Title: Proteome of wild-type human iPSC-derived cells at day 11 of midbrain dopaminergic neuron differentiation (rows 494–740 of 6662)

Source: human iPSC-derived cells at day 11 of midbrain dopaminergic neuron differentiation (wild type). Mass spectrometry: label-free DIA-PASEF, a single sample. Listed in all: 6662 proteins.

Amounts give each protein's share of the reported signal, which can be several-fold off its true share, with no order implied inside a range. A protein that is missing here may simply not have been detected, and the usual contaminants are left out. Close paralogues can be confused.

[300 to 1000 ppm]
gene	accession	protein
ACO2	Q99798	Aconitate hydratase, mitochondrial
ACOT7	O00154	Cytosolic acyl coenzyme A thioester hydrolase
ACTR3	P61158	Actin-related protein 3
ADSS2	P30520	Adenylosuccinate synthetase isozyme 2
ALDH9A1	P49189	4-trimethylaminobutyraldehyde dehydrogenase
ALDOC	P09972	Fructose-bisphosphate aldolase C
ALYREF	Q86V81	THO complex subunit 4
ARF5	P84085	ADP-ribosylation factor 5
ARPC3	O15145	Actin-related protein 2/3 complex subunit 3
ARPC4	P59998	Actin-related protein 2/3 complex subunit 4
ATP2A2	P16615	Sarcoplasmic/endoplasmic reticulum calcium ATPase 2
ATP5F1C	P36542	ATP synthase F(1) complex subunit gamma, mitochondrial
ATP5PO	P48047	ATP synthase peripheral stalk subunit OSCP, mitochondrial
ATP6V1A	P38606	V-type proton ATPase catalytic subunit A
BANF1	O75531	Barrier-to-autointegration factor
CAD	P27708	Multifunctional protein CAD
CAMKK2	Q96RR4	Calcium/calmodulin-dependent protein kinase kinase 2
CAPRIN1	Q14444	Caprin-1
CAPZA1	P52907	F-actin-capping protein subunit alpha-1
CDKN2AIP	Q9NXV6	CDKN2A-interacting protein
CELSR1	Q9NYQ6	Cadherin EGF LAG seven-pass G-type receptor 1
CENPV	Q7Z7K6	Centromere protein V
CIRBP	Q14011	Cold-inducible RNA-binding protein
CKAP4	Q07065	Cytoskeleton-associated protein 4
CNN2	Q99439	Calponin-2
CNPY2	Q9Y2B0	Protein canopy homolog 2
COPG1	Q9Y678	Coatomer subunit gamma-1
COX5A	P20674	Cytochrome c oxidase subunit 5A, mitochondrial
CRKL	P46109	Crk-like protein
CSE1L	P55060	Exportin-2
CTSD	P07339	Cathepsin D
DDX27	Q96GQ7	Probable ATP-dependent RNA helicase DDX27
DDX6	P26196	Probable ATP-dependent RNA helicase DDX6
DMD	P11532	Dystrophin
DNM1L	O00429	Dynamin-1-like protein
DRG2	P55039	Developmentally-regulated GTP-binding protein 2
DSP	P15924	Desmoplakin
DYNLRB1	Q9NP97	Dynein light chain roadblock-type 1
ECH1	Q13011	Delta(3,5)-Delta(2,4)-dienoyl-CoA isomerase, mitochondrial
EEA1	Q15075	Early endosome antigen 1
EEF1E1	O43324	Eukaryotic translation elongation factor 1 epsilon-1
EHD4	Q9H223	EH domain-containing protein 4
EIF2S1	P05198	Eukaryotic translation initiation factor 2 subunit 1
EIF3CL/EIF3C	B5ME19	Eukaryotic translation initiation factor 3 subunit C-like protein
EIF3K	Q9UBQ5	Eukaryotic translation initiation factor 3 subunit K
EIF6	P56537	Eukaryotic translation initiation factor 6
EPRS1	P07814	Bifunctional glutamate/proline--tRNA ligase
ERLIN2	O94905	Erlin-2
EWSR1	Q01844	RNA-binding protein EWS
FAM162A	Q96A26	Protein FAM162A
FOCAD	Q5VW36	Focadhesin
FUBP1	Q96AE4	Far upstream element-binding protein 1
GMEB1	Q9Y692	Glucocorticoid modulatory element-binding protein 1
GNAI2	P04899	Guanine nucleotide-binding protein G(i) subunit alpha-2
GNB1	P62873	Guanine nucleotide-binding protein G(I)/G(S)/G(T) subunit beta-1
GNB4	Q9HAV0	Guanine nucleotide-binding protein subunit beta-4
GOT2	P00505	Aspartate aminotransferase, mitochondrial
GPD2	P43304	Glycerol-3-phosphate dehydrogenase, mitochondrial
H1-10	Q92522	Histone H1.10
HADHA	P40939	Trifunctional enzyme subunit alpha, mitochondrial
HDAC1	Q13547	Histone deacetylase 1
HLCS	P50747	Biotin--protein ligase
HMGB3	O15347	High mobility group protein B3
HNRNPA0	Q13151	Heterogeneous nuclear ribonucleoprotein A0
HSPH1	Q92598	Heat shock protein 105 kDa
HYOU1	Q9Y4L1	Hypoxia up-regulated protein 1
IGF2BP2	Q9Y6M1	Insulin-like growth factor 2 mRNA-binding protein 2
IGF2BP3	O00425	Insulin-like growth factor 2 mRNA-binding protein 3
ILF2	Q12905	Interleukin enhancer-binding factor 2
IPO5	O00410	Importin-5
LAP3	P28838	Cytosol aminopeptidase
LMNA	P02545	Prelamin-A/C
LPP	Q93052	Lipoma-preferred partner
MCM2	P49736	DNA replication licensing factor MCM2
MCM5	P33992	DNA replication licensing factor MCM5
MDK	P21741	Midkine
NIPSNAP1	Q9BPW8	Protein NipSnap homolog 1
NOP56	O00567	Nucleolar protein 56
NOP58	Q9Y2X3	Nucleolar protein 58
NPEPPS	P55786	Puromycin-sensitive aminopeptidase
NUTF2	P61970	Nuclear transport factor 2
ORC6	Q9Y5N6	Origin recognition complex subunit 6
PA2G4	Q9UQ80	Proliferation-associated protein 2G4
PAFAH1B3	Q15102	Platelet-activating factor acetylhydrolase IB subunit alpha1
PDCD11	Q14690	Protein RRP5 homolog
PFDN2	Q9UHV9	Prefoldin subunit 2
PFDN6	O15212	Prefoldin subunit 6
PFKL	P17858	ATP-dependent 6-phosphofructokinase, liver type
PGRMC2	O15173	Membrane-associated progesterone receptor component 2
PHAX	Q9H814	Phosphorylated adapter RNA export protein
PPM1L	Q5SGD2	Protein phosphatase 1L
PPP2CB	P62714	Serine/threonine-protein phosphatase 2A catalytic subunit beta isoform
PRDX5	P30044	Peroxiredoxin-5, mitochondrial
PRKACB	P22694	cAMP-dependent protein kinase catalytic subunit beta
PRPF19	Q9UMS4	Pre-mRNA-processing factor 19
PRRC2A	P48634	Protein PRRC2A
PSMB6	P28072	Proteasome subunit beta type-6
PSMB7	Q99436	Proteasome subunit beta type-7
PSMD11	O00231	26S proteasome non-ATPase regulatory subunit 11
PSMD2	Q13200	26S proteasome non-ATPase regulatory subunit 2
PUS3	Q9BZE2	tRNA pseudouridine(38/39) synthase
PYCR1	P32322	Pyrroline-5-carboxylate reductase 1, mitochondrial
QPRT	Q15274	Nicotinate-nucleotide pyrophosphorylase [carboxylating]
RAB5A	P20339	Ras-related protein Rab-5A
RAB7A	P51149	Ras-related protein Rab-7a
RANBP1	P43487	Ran-specific GTPase-activating protein
RARS1	P54136	Arginine--tRNA ligase, cytoplasmic
RBM8A	Q9Y5S9	RNA-binding protein 8A
RFC2	P35250	Replication factor C subunit 2
RPL10	P27635	Large ribosomal subunit protein uL16
RPS15	P62841	Small ribosomal subunit protein uS19
RSL1D1	O76021	Ribosomal L1 domain-containing protein 1
RTN4	Q9NQC3	Reticulon-4
RUVBL2	Q9Y230	RuvB-like 2
SAE1	Q9UBE0	SUMO-activating enzyme subunit 1
SH3BGRL3	Q9H299	SH3 domain-binding glutamic acid-rich-like protein 3
SND1	Q7KZF4	Staphylococcal nuclease domain-containing protein 1
SNRPB	P14678	Small nuclear ribonucleoprotein-associated proteins B and B'
SNRPD2	P62316	Small nuclear ribonucleoprotein Sm D2
SNRPD3	P62318	Small nuclear ribonucleoprotein Sm D3
SORBS3	O60504	Vinexin
SRSF5	Q13243	Serine/arginine-rich splicing factor 5
SRSF9	Q13242	Serine/arginine-rich splicing factor 9
SSR1	P43307	Translocon-associated protein subunit alpha
SSR4	P51571	Translocon-associated protein subunit delta
SSRP1	Q08945	FACT complex subunit SSRP1
STOML2	Q9UJZ1	Stomatin-like protein 2, mitochondrial
SUPT16H	Q9Y5B9	FACT complex subunit SPT16
TAF5L	O75529	TAF5-like RNA polymerase II p300/CBP-associated factor-associated factor 65 kDa subunit 5L
TAGLN	Q01995	Transgelin
TCEA1	P23193	Transcription elongation factor A protein 1
TMED10	P49755	Transmembrane emp24 domain-containing protein 10
TOP1	P11387	DNA topoisomerase 1
UBA2	Q9UBT2	SUMO-activating enzyme subunit 2
UFM1	P61960	Ubiquitin-fold modifier 1
UGDH	O60701	UDP-glucose 6-dehydrogenase
UGP2	Q16851	UTP--glucose-1-phosphate uridylyltransferase
USP5	P45974	Ubiquitin carboxyl-terminal hydrolase 5
VCL	P18206	Vinculin
VDAC3	Q9Y277	Non-selective voltage-gated ion channel VDAC3
WARS1	P23381	Tryptophan--tRNA ligase, cytoplasmic
XPNPEP1	Q9NQW7	Xaa-Pro aminopeptidase 1
XPO1	O14980	Exportin-1
XRN2	Q9H0D6	5'-3' exoribonuclease 2

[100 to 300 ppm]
gene_name	accession	protein
ABCF1	Q8NE71	ATP-binding cassette sub-family F member 1
AGO1	Q9UL18	Protein argonaute-1
AK2	P54819	Adenylate kinase 2, mitochondrial
ANXA1	P04083	Annexin A1
AP2A1	O95782	AP-2 complex subunit alpha-1
ARPC5L	Q9BPX5	Actin-related protein 2/3 complex subunit 5-like protein
ATP6V1E1	P36543	V-type proton ATPase subunit E 1
BAX	Q07812	Apoptosis regulator BAX
BUB3	O43684	Mitotic checkpoint protein BUB3
CALU	O43852	Calumenin
CAND1	Q86VP6	Cullin-associated NEDD8-dissociated protein 1
CCAR2	Q8N163	Cell cycle and apoptosis regulator protein 2
CDC42BPB	Q9Y5S2	Serine/threonine-protein kinase MRCK beta
CEBPZ	Q03701	CCAAT/enhancer-binding protein zeta
CISD2	Q8N5K1	CDGSH iron-sulfur domain-containing protein 2
COG5	Q9UP83	Conserved oligomeric Golgi complex subunit 5
COX4I1	P13073	Cytochrome c oxidase subunit 4 isoform 1, mitochondrial
CPSF6	Q16630	Cleavage and polyadenylation specificity factor subunit 6
CS	O75390	Citrate synthase, mitochondrial
CSTF3	Q12996	Cleavage stimulation factor subunit 3
CTNNA1	P35221	Catenin alpha-1
CTNNB1	P35222	Catenin beta-1
CUL3	Q13618	Cullin-3
DDT	P30046	D-dopachrome decarboxylase
DEK	P35659	Protein DEK
DHX15	O43143	ATP-dependent RNA helicase DHX15
ECI1	P42126	Enoyl-CoA delta isomerase 1, mitochondrial
EDF1	O60869	Endothelial differentiation-related factor 1
EIF2S2	P20042	Eukaryotic translation initiation factor 2 subunit 2
EIF4E	P06730	Eukaryotic translation initiation factor 4E
EMD	P50402	Emerin
ENOPH1	Q9UHY7	Enolase-phosphatase E1
EPHX1	P07099	Epoxide hydrolase 1
ESD	P10768	S-formylglutathione hydrolase
FDPS	P14324	Farnesyl pyrophosphate synthase
FEN1	P39748	Flap endonuclease 1
FNBP1	Q96RU3	Formin-binding protein 1
GDI1	P31150	Rab GDP dissociation inhibitor alpha
GET3	O43681	ATPase GET3
GLUD1	P00367	Glutamate dehydrogenase 1, mitochondrial
HARS2	P49590	Histidine--tRNA ligase, mitochondrial
HNRNPUL1	Q9BUJ2	Heterogeneous nuclear ribonucleoprotein U-like protein 1
HNRNPUL2	Q1KMD3	Heterogeneous nuclear ribonucleoprotein U-like protein 2
HSD17B4	P51659	Peroxisomal multifunctional enzyme type 2
IARS1	P41252	Isoleucine--tRNA ligase, cytoplasmic
KCTD6	Q8NC69	BTB/POZ domain-containing protein KCTD6
LAMB1	P07942	Laminin subunit beta-1
LMX1B	O60663	LIM homeobox transcription factor 1-beta
LRPPRC	P42704	Leucine-rich PPR motif-containing protein, mitochondrial
LSM4	Q9Y4Z0	U6 snRNA-associated Sm-like protein LSm4
MAVS	Q7Z434	Mitochondrial antiviral-signaling protein
MCM4	P33991	DNA replication licensing factor MCM4
MCRIP1	C9JLW8	Mapk-regulated corepressor-interacting protein 1
MTPN	P58546	Myotrophin
NAMPT	P43490	Nicotinamide phosphoribosyltransferase
NBN	O60934	Nibrin
NCAPD2	Q15021	Condensin complex subunit 1
NDUFS1	P28331	NADH-ubiquinone oxidoreductase 75 kDa subunit, mitochondrial
NUAK2	Q9H093	NUAK family SNF1-like kinase 2
ORC3	Q9UBD5	Origin recognition complex subunit 3
PAFAH1B1	P43034	Platelet-activating factor acetylhydrolase IB subunit beta
PDCD6IP	Q8WUM4	Programmed cell death 6-interacting protein
PODXL	O00592	Podocalyxin
PPID	Q08752	Peptidyl-prolyl cis-trans isomerase D
PPIL1	Q9Y3C6	Peptidyl-prolyl cis-trans isomerase-like 1
PPP1CA	P62136	Serine/threonine-protein phosphatase PP1-alpha catalytic subunit
PSMB4	P28070	Proteasome subunit beta type-4
PSMC4	P43686	26S proteasome regulatory subunit 6B
PSMC6	P62333	26S proteasome regulatory subunit 10B
PSMD3	O43242	26S proteasome non-ATPase regulatory subunit 3
PSME2	Q9UL46	Proteasome activator complex subunit 2
PSME3	P61289	Proteasome activator complex subunit 3
PSPC1	Q8WXF1	Paraspeckle component 1
RAP1A	P62834	Ras-related protein Rap-1A
RBM14	Q96PK6	RNA-binding protein 14
RCC2	Q9P258	Protein RCC2
RPL37A	P61513	Large ribosomal subunit protein eL43
RTCB	Q9Y3I0	RNA-splicing ligase RtcB homolog
RTN3	O95197	Reticulon-3
SEC62	Q99442	Translocation protein SEC62
SF3B3	Q15393	Splicing factor 3B subunit 3
SLC2A1	P11166	Solute carrier family 2, facilitated glucose transporter member 1
SMYD3	Q9H7B4	Histone-lysine N-methyltransferase SMYD3
SNRPD1	P62314	Small nuclear ribonucleoprotein Sm D1
SORD	Q00796	Sorbitol dehydrogenase
SURF4	O15260	Surfeit locus protein 4
TAGLN2	P37802	Transgelin-2
TBCA	O75347	Tubulin-specific chaperone A
TBCB	Q99426	Tubulin-folding cofactor B
TCF20	Q9UGU0	Transcription factor 20
TNPO1	Q92973	Transportin-1
TOM1	O60784	Target of Myb1 membrane trafficking protein
TTC28	Q96AY4	Tetratricopeptide repeat protein 28
TXNDC12	O95881	Thioredoxin domain-containing protein 12
TXNDC17	Q9BRA2	Thioredoxin domain-containing protein 17
UBE2L3	P68036	Ubiquitin-conjugating enzyme E2 L3
UBE2M	P61081	NEDD8-conjugating enzyme Ubc12
UBE2V1	Q13404	Ubiquitin-conjugating enzyme E2 variant 1
VAC14	Q08AM6	Protein VAC14 homolog
VBP1	P61758	Prefoldin subunit 3
VCAN	P13611	Versican core protein
WDR1	O75083	WD repeat-containing protein 1
YARS1	P54577	Tyrosine--tRNA ligase, cytoplasmic